== arp3 – Ankyrin repeat protein (ANK) in Cupriavidus metallidurans ==

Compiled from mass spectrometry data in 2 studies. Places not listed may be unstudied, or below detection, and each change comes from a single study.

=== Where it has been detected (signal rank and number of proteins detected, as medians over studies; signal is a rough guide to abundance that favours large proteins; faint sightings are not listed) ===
cultured cells — #950 of 1900 (2 studies, 940 to 960)

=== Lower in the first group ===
copper ions (3 days) vs untreated, in Cupriavidus metallidurans CH34 cells in mineral water: 3.1× (n=3)
copper ions (4 days) vs untreated, in Cupriavidus metallidurans CH34 cells in mineral water: 6.7× (n=3)